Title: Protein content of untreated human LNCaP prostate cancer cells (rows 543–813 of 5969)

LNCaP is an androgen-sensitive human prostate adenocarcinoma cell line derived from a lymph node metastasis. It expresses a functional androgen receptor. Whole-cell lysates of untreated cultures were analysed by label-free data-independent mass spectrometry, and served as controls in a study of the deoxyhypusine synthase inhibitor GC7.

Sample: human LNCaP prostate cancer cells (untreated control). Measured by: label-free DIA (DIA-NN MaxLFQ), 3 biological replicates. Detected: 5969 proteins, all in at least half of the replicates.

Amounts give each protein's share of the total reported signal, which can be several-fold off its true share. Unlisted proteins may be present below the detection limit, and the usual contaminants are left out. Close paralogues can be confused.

rank,gene,description,share (%)
543,NAP1L1,Nucleosome assembly protein 1-like 1,0.036
544,PPAT,Amidophosphoribosyltransferase,0.036
545,NSF,Vesicle-fusing ATPase,0.036
546,TRA2B,Transformer-2 protein homolog beta,0.036
547,BAZ1B,Tyrosine-protein kinase BAZ1B,0.036
548,RAP1B/RAP1A,Ras-related protein Rap-1b,0.036
549,UQCRC1,"Cytochrome b-c1 complex subunit 1, mitochondrial",0.036
550,DYNC1H1,Cytoplasmic dynein 1 heavy chain 1,0.036
551,MYDGF,Myeloid-derived growth factor,0.036
552,ACAA1,"3-ketoacyl-CoA thiolase, peroxisomal",0.036
553,AK1,Adenylate kinase isoenzyme 1,0.036
554,SFN,14-3-3 protein sigma,0.035
555,TMED10,Transmembrane emp24 domain-containing protein 10,0.035
556,RDH11,Retinol dehydrogenase 11,0.035
557,ACSL3,Fatty acid CoA ligase Acsl3,0.035
558,ABCE1,ATP-binding cassette sub-family E member 1,0.035
559,EPPK1,Epiplakin,0.035
560,MYL12B/MYL12A,Myosin regulatory light chain 12B,0.035
561,PSME1,Proteasome activator complex subunit 1,0.035
562,SEPTIN9,Septin-9,0.035
563,SRSF6,Serine/arginine-rich splicing factor 6,0.035
564,RPS17,Small ribosomal subunit protein eS17,0.035
565,NDUFA13,NADH dehydrogenase [ubiquinone] 1 alpha subcomplex subunit 13,0.035
566,PNP,Purine nucleoside phosphorylase,0.035
567,RAB5C,Ras-related protein Rab-5C,0.035
568,ELMO3,Engulfment and cell motility protein 3,0.034
569,TIMM13,Mitochondrial import inner membrane translocase subunit Tim13,0.034
570,HNRNPA3,Heterogeneous nuclear ribonucleoprotein A3,0.034
571,EIF4H,Eukaryotic translation initiation factor 4H,0.034
572,HADHA,"Trifunctional enzyme subunit alpha, mitochondrial",0.034
573,NEDD8,Ubiquitin-like protein NEDD8,0.034
574,VCL,Vinculin,0.034
575,HNRNPL,Heterogeneous nuclear ribonucleoprotein L,0.034
576,HARS1,"Histidine--tRNA ligase, cytoplasmic",0.034
577,PSMD13,26S proteasome non-ATPase regulatory subunit 13,0.034
578,NDUFS1,"NADH-ubiquinone oxidoreductase 75 kDa subunit, mitochondrial",0.034
579,GLUD1,"Glutamate dehydrogenase 1, mitochondrial",0.034
580,PSMA2,Proteasome subunit alpha type-2,0.034
581,GOLGA1,Golgin subfamily A member 1,0.034
582,XPO1,Exportin-1,0.034
583,OTUB1,Ubiquitin thioesterase OTUB1,0.034
584,GMPPB,Mannose-1-phosphate guanylyltransferase catalytic subunit beta,0.034
585,RPLP1,Large ribosomal subunit protein P1,0.034
586,KHDRBS1,"KH domain-containing, RNA-binding, signal transduction-associated protein 1",0.033
587,CPSF7,Cleavage and polyadenylation specificity factor subunit 7,0.033
588,VAPA,Vesicle-associated membrane protein-associated protein A,0.033
589,EFTUD2,116 kDa U5 small nuclear ribonucleoprotein component,0.033
590,EZR,Ezrin,0.033
591,STMN1,Stathmin,0.033
592,GLRX3,Glutaredoxin-3,0.033
593,ACTR3,Actin-related protein 3,0.033
594,DNM1L,Dynamin-1-like protein,0.033
595,USO1,General vesicular transport factor p115,0.033
596,PSMD1,26S proteasome non-ATPase regulatory subunit 1,0.033
597,PPP3CA,Protein phosphatase 3 catalytic subunit alpha,0.033
598,GNL3,Guanine nucleotide-binding protein-like 3,0.033
599,PKP3,Plakophilin-3,0.033
600,CDH1,Cadherin-1,0.033
601,NIPSNAP3A,Protein NipSnap homolog 3A,0.033
602,HNRNPA0,Heterogeneous nuclear ribonucleoprotein A0,0.033
603,TXNRD1,"Thioredoxin reductase 1, cytoplasmic",0.033
604,NSUN2,RNA cytosine C(5)-methyltransferase NSUN2,0.033
605,ATP6V1B2,"V-type proton ATPase subunit B, brain isoform",0.032
606,NAPA,Alpha-soluble NSF attachment protein,0.032
607,HADHB,"Trifunctional enzyme subunit beta, mitochondrial",0.032
608,ATP2A2,Sarcoplasmic/endoplasmic reticulum calcium ATPase 2,0.032
609,GDI1,Rab GDP dissociation inhibitor alpha,0.032
610,RNF123,E3 ubiquitin-protein ligase RNF123,0.032
611,MYO6,Unconventional myosin-VI,0.032
612,PABPC4,Polyadenylate-binding protein 4,0.032
613,SRRM2,Serine/arginine repetitive matrix protein 2,0.032
614,NDUFS3,"NADH dehydrogenase [ubiquinone] iron-sulfur protein 3, mitochondrial",0.032
615,UPF1,Regulator of nonsense transcripts 1,0.032
616,UQCRC2,"Cytochrome b-c1 complex subunit 2, mitochondrial",0.032
617,ITGB1,Integrin beta-1,0.032
618,CTNNB1,Catenin beta-1,0.032
619,CYB5A,Cytochrome b5,0.032
620,RPS27/RPS27L,Small ribosomal subunit protein eS27,0.032
621,EIF3G,Eukaryotic translation initiation factor 3 subunit G,0.032
622,FAM162A,Protein FAM162A,0.032
623,RAB2A/RAB2B,Ras-related protein Rab-2A,0.032
624,U2AF1,Splicing factor U2AF 35 kDa subunit,0.032
625,EBP,"3-beta-hydroxysteroid-Delta(8),Delta(7)-isomerase",0.032
626,HDGF,Hepatoma-derived growth factor,0.032
627,FARSA,Phenylalanine--tRNA ligase alpha subunit,0.032
628,TOMM70,Mitochondrial import receptor subunit TOM70,0.031
629,NUDT19,Acyl-coenzyme A diphosphatase NUDT19,0.031
630,RPL21,Large ribosomal subunit protein eL21,0.031
631,HADH,"Hydroxyacyl-coenzyme A dehydrogenase, mitochondrial",0.031
632,G3BP1,Ras GTPase-activating protein-binding protein 1,0.031
633,SF3B2,Splicing factor 3B subunit 2,0.031
634,ERP44,Endoplasmic reticulum resident protein 44,0.031
635,TECR,Very-long-chain enoyl-CoA reductase,0.031
636,ELAVL1,ELAV-like protein 1,0.031
637,PAK2,Serine/threonine-protein kinase PAK 2,0.031
638,RPL28,Large ribosomal subunit protein eL28,0.031
639,PFKL,"ATP-dependent 6-phosphofructokinase, liver type",0.031
640,ACTN4,Alpha-actinin-4,0.031
641,NDUFS2,"NADH dehydrogenase [ubiquinone] iron-sulfur protein 2, mitochondrial",0.031
642,PSMB5,Proteasome subunit beta type-5,0.031
643,EIF4A2,Eukaryotic initiation factor 4A-II,0.031
644,PSMB3,Proteasome subunit beta type-3,0.031
645,API5,Apoptosis inhibitor 5,0.031
646,CBR1,Carbonyl reductase [NADPH] 1,0.031
647,OXCT1,"Succinyl-CoA:3-ketoacid coenzyme A transferase 1, mitochondrial",0.03
648,GSTM3,Glutathione S-transferase Mu 3,0.03
649,KIF5C/KIF5B,Kinesin heavy chain isoform 5C,0.03
650,MCTS1,Malignant T-cell-amplified sequence 1,0.03
651,SSB,Lupus La protein,0.03
652,CAPRIN1,Caprin-1,0.03
653,HACD3,Very-long-chain (3R)-3-hydroxyacyl-CoA dehydratase 3,0.03
654,PSMD7,26S proteasome non-ATPase regulatory subunit 7,0.03
655,RPL36A/RPL36AL,Large ribosomal subunit protein eL42,0.03
656,CLUH,Clustered mitochondria protein homolog,0.03
657,SEC63,Translocation protein SEC63 homolog,0.03
658,EIF4E,Eukaryotic translation initiation factor 4E,0.03
659,FKBP10,Peptidyl-prolyl cis-trans isomerase FKBP10,0.03
660,AP2B1/AP1B1,AP-2 complex subunit beta,0.03
661,SDHB,"Succinate dehydrogenase [ubiquinone] iron-sulfur subunit, mitochondrial",0.029
662,TKFC,Triokinase/FMN cyclase,0.029
663,BLMH,Bleomycin hydrolase,0.029
664,ACADM,"Medium-chain specific acyl-CoA dehydrogenase, mitochondrial",0.029
665,MAGOH/MAGOHB,Protein mago nashi homolog,0.029
666,ME1,NADP-dependent malic enzyme,0.029
667,NUP210,Nuclear pore membrane glycoprotein 210,0.029
668,TXNDC5,Thioredoxin domain-containing protein 5,0.029
669,MCM4,DNA replication licensing factor MCM4,0.029
670,ZNF207,BUB3-interacting and GLEBS motif-containing protein ZNF207,0.029
671,TOP1,DNA topoisomerase 1,0.029
672,COX6C,Cytochrome c oxidase subunit 6C,0.029
673,ATP6V1A,V-type proton ATPase catalytic subunit A,0.029
674,PSMA5,Proteasome subunit alpha type-5,0.029
675,DDX39B,Spliceosome RNA helicase DDX39B,0.029
676,COPS4,COP9 signalosome complex subunit 4,0.029
677,SLC25A1,"Tricarboxylate transport protein, mitochondrial",0.029
678,CBS,Cystathionine beta-synthase,0.029
679,BCAP31,B-cell receptor-associated protein 31,0.029
680,NUTF2,Nuclear transport factor 2,0.029
681,CD9,CD9 antigen,0.029
682,ATP5ME,"ATP synthase F(0) complex subunit e, mitochondrial",0.029
683,LETM1,Mitochondrial proton/calcium exchanger protein,0.029
684,IPO4,Importin-4,0.029
685,RAB10,Ras-related protein Rab-10,0.029
686,AFG3L2,Mitochondrial inner membrane m-AAA protease component AFG3L2,0.029
687,CPT1A,"Carnitine O-palmitoyltransferase 1, liver isoform",0.029
688,PGM2,Phosphopentomutase,0.028
689,LRBA,Lipopolysaccharide-responsive and beige-like anchor protein,0.028
690,TNPO1,Transportin-1,0.028
691,PDHB,"Pyruvate dehydrogenase E1 component subunit beta, mitochondrial",0.028
692,RAB18,Ras-related protein Rab-18,0.028
693,BLVRB,Flavin reductase (NADPH),0.028
694,TFG,Protein TFG,0.028
695,LARP1B/LARP1,La-related protein 1B,0.028
696,SEC31A,Protein transport protein Sec31A,0.028
697,SNRPD3,Small nuclear ribonucleoprotein Sm D3,0.028
698,FECH,"Ferrochelatase, mitochondrial",0.028
699,HMGB1,High mobility group protein B1,0.028
700,CTNNA2/CTNNA1,Catenin alpha-2,0.028
701,RTCB,RNA-splicing ligase RtcB homolog,0.028
702,BZW2,eIF5-mimic protein 1,0.028
703,EIF3D,Eukaryotic translation initiation factor 3 subunit D,0.028
704,UFL1,E3 UFM1-protein ligase 1,0.028
705,CAPZB,F-actin-capping protein subunit beta,0.028
706,ABHD10,"Palmitoyl-protein thioesterase ABHD10, mitochondrial",0.028
707,MTHFD2,"Bifunctional methylenetetrahydrofolate dehydrogenase/cyclohydrolase, mitochondrial",0.028
708,CORO1B,Coronin-1B,0.028
709,RAB11B,Ras-related protein Rab-11B,0.027
710,ADK,Adenosine kinase,0.027
711,CKAP5,Cytoskeleton-associated protein 5,0.027
712,LYPLA1,Acyl-protein thioesterase 1,0.027
713,FBL,rRNA 2'-O-methyltransferase fibrillarin,0.027
714,PSMD12,26S proteasome non-ATPase regulatory subunit 12,0.027
715,LMAN1,Protein ERGIC-53,0.027
716,SKP1,S-phase kinase-associated protein 1,0.027
717,RHOC/RHOA,Rho-related GTP-binding protein RhoC,0.027
718,FDXR,"NADPH:adrenodoxin oxidoreductase, mitochondrial",0.027
719,NUMA1,Nuclear mitotic apparatus protein 1,0.027
720,AP1G1,AP-1 complex subunit gamma-1,0.027
721,PLRG1,Pleiotropic regulator 1,0.027
722,NIPSNAP1,Protein NipSnap homolog 1,0.027
723,DAZAP1,DAZ-associated protein 1,0.027
724,TAGLN2,Transgelin-2,0.027
725,MRPL13,Large ribosomal subunit protein uL13m,0.027
726,MTDH,Protein LYRIC,0.027
727,RANGAP1,Ran GTPase-activating protein 1,0.027
728,DDB1,DNA damage-binding protein 1,0.027
729,SLIRP,"SRA stem-loop-interacting RNA-binding protein, mitochondrial",0.027
730,CIRBP,Cold-inducible RNA-binding protein,0.027
731,VPS26A,Vacuolar protein sorting-associated protein 26A,0.027
732,SCARB2,Lysosome membrane protein 2,0.027
733,ACAD9,"Complex I assembly factor ACAD9, mitochondrial",0.027
734,PSMD6,26S proteasome non-ATPase regulatory subunit 6,0.027
735,ARCN1,Coatomer subunit delta,0.026
736,PRPF8,Pre-mRNA-processing-splicing factor 8,0.026
737,AK4,"Adenylate kinase 4, mitochondrial",0.026
738,COPZ1,Coatomer subunit zeta-1,0.026
739,TUBG1,Tubulin gamma-1 chain,0.026
740,RPL10,Large ribosomal subunit protein uL16,0.026
741,OGDH,2-oxoglutarate dehydrogenase complex component E1,0.026
742,IDE,Insulin-degrading enzyme,0.026
743,RCC2,Protein RCC2,0.026
744,NAT10,RNA cytidine acetyltransferase,0.026
745,UBE2V2,Ubiquitin-conjugating enzyme E2 variant 2,0.026
746,EIF4G2,Eukaryotic translation initiation factor 4 gamma 2,0.026
747,TMED9,Transmembrane emp24 domain-containing protein 9,0.026
748,RSL1D1,Ribosomal L1 domain-containing protein 1,0.026
749,ATAD3A,ATPase family AAA domain-containing protein 3A,0.026
750,UQCRFS1,"Cytochrome b-c1 complex subunit Rieske, mitochondrial",0.026
751,THRAP3,Thyroid hormone receptor-associated protein 3,0.026
752,RNH1,Ribonuclease inhibitor,0.026
753,ISOC2,Isochorismatase domain-containing protein 2,0.026
754,RBM14,RNA-binding protein 14,0.026
755,HTT,Huntingtin,0.026
756,BUB3,Mitotic checkpoint protein BUB3,0.025
757,MTPN,Myotrophin,0.025
758,SRRT,Serrate RNA effector molecule homolog,0.025
759,TLN1,Talin-1,0.025
760,CTTN,Src substrate cortactin,0.025
761,ANXA11,Annexin A11,0.025
762,FAHD1,"Oxaloacetate tautomerase FAHD1, mitochondrial",0.025
763,SUCLG1,"Succinate--CoA ligase [ADP/GDP-forming] subunit alpha, mitochondrial",0.025
764,CISD2,CDGSH iron-sulfur domain-containing protein 2,0.025
765,VAT1,Synaptic vesicle membrane protein VAT-1 homolog,0.025
766,NIT2,Omega-amidase NIT2,0.025
767,UBE2K,Ubiquitin-conjugating enzyme E2 K,0.025
768,NOMO1/NOMO2,BOS complex subunit NOMO1,0.025
769,DARS2,"Aspartate--tRNA ligase, mitochondrial",0.025
770,EIF3L,Eukaryotic translation initiation factor 3 subunit L,0.025
771,HDLBP,Vigilin,0.025
772,DPP3,Dipeptidyl peptidase 3,0.025
773,NUDT21,Cleavage and polyadenylation specificity factor subunit 5,0.025
774,EIF2A,Eukaryotic translation initiation factor 2A,0.025
775,TUBAL3/TUBA4A/TUBA1C/…,Tubulin alpha chain-like 3,0.025
776,EIF3E,Eukaryotic translation initiation factor 3 subunit E,0.025
777,RPA1,Replication protein A 70 kDa DNA-binding subunit,0.025
778,OCIAD1,OCIA domain-containing protein 1,0.025
779,LYPLAL1,Lysophospholipase-like protein 1,0.025
780,AK3,"GTP:AMP phosphotransferase AK3, mitochondrial",0.025
781,NAP1L4,Nucleosome assembly protein 1-like 4,0.025
782,ARPC1A,Actin-related protein 2/3 complex subunit 1A,0.025
783,PYCR3,Pyrroline-5-carboxylate reductase 3,0.025
784,IDH3A,"Isocitrate dehydrogenase [NAD] subunit alpha, mitochondrial",0.025
785,IARS2,"Isoleucine--tRNA ligase, mitochondrial",0.025
786,PPP1CC/PPP1CA/PPP1CB,Serine/threonine-protein phosphatase PP1-gamma catalytic subunit,0.025
787,GRSF1,G-rich sequence factor 1,0.025
788,TIMM44,Mitochondrial import inner membrane translocase subunit TIM44,0.024
789,RER1,Protein RER1,0.024
790,GLOD4,Glyoxalase domain-containing protein 4,0.024
791,ADAR,Double-stranded RNA-specific adenosine deaminase,0.024
792,HINT2,Adenosine 5'-monophosphoramidase HINT2,0.024
793,TPD52,Tumor protein D52,0.024
794,NOP58,Nucleolar protein 58,0.024
795,CAPN1,Calpain-1 catalytic subunit,0.024
796,AP2S1,AP-2 complex subunit sigma,0.024
797,HUWE1,E3 ubiquitin-protein ligase HUWE1,0.024
798,ABHD11,sn-1-specific diacylglycerol lipase ABHD11,0.024
799,GRHPR,Glyoxylate reductase/hydroxypyruvate reductase,0.024
800,PPP2R2A,Serine/threonine-protein phosphatase 2A 55 kDa regulatory subunit B alpha isoform,0.024
801,EIF3I,Eukaryotic translation initiation factor 3 subunit I,0.024
802,SSR1,Translocon-associated protein subunit alpha,0.024
803,COPG1,Coatomer subunit gamma-1,0.024
804,COPS2,COP9 signalosome complex subunit 2,0.024
805,TMEM205,Transmembrane protein 205,0.024
806,RNPEP,Aminopeptidase B,0.024
807,EIF3H,Eukaryotic translation initiation factor 3 subunit H,0.024
808,KIF5B,Kinesin-1 heavy chain,0.024
809,TIMM50,Mitochondrial import inner membrane translocase subunit TIM50,0.024
810,COX7A2,"Cytochrome c oxidase subunit 7A2, mitochondrial",0.024
811,TBCA,Tubulin-specific chaperone A,0.024
812,ARPC2,Actin-related protein 2/3 complex subunit 2,0.024
813,ELOVL5,Very long chain fatty acid elongase 5,0.024